## adk Adenylate kinase in Zymomonas mobilis

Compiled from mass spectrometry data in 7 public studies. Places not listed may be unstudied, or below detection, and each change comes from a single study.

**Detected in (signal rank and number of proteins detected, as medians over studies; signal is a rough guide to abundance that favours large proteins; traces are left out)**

- cultured cells | #270 of 1500 (7 studies, 210 to 410)

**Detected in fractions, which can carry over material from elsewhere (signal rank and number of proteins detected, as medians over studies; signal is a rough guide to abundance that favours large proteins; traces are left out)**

- cultured cells, culture medium | #270 of 1200 (1 study)

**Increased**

- 50% hydrolysate vs minimal medium [Zymomonas mobilis ZM4 cultures grown anaerobically]: 1.5-fold (n=3)
- 100% hydrolysate vs minimal medium [Zymomonas mobilis ZM4 cultures grown anaerobically]: 1.7-fold (n=3)

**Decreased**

- cellobiose-adapted growth vs glucose growth [cell pellets of Zymomonas mobilis ZM4 expressing Caulobacter crescentus glycosyl hydrolase GH3]: 1.6-fold (n=3)
- cellobiose-adapted growth vs glucose growth [extracellular fraction (culture supernatant) of Zymomonas mobilis ZM4 expressing Caulobacter crescentus glycosyl hydrolase GH3]: 2.7-fold (n=3)